== OMG (Oligodendrocyte-myelin glycoprotein) in Macaca mulatta [F7GZA4] ==

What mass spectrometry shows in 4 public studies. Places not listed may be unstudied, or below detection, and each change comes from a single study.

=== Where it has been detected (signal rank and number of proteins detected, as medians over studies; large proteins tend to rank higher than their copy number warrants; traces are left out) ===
- hypothalamus — rank 190 of 6100 (1 study)
- hippocampus — rank 260 of 5800 (1 study)
- supramarginal gyrus — rank 300 of 6200 (1 study)
- frontal pole — rank 310 of 6000 (1 study)
- superior temporal gyrus — rank 320 of 6000 (1 study)
- cerebrospinal fluid — rank 210 of 750 (1 study)
- dorsolateral prefrontal cortex — rank 680 of 1100 (1 study)

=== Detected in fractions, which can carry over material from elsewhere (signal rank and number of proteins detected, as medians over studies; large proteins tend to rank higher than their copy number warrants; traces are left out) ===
- prefrontal cortex, heat-stable fraction — rank 270 of 1200 (1 study)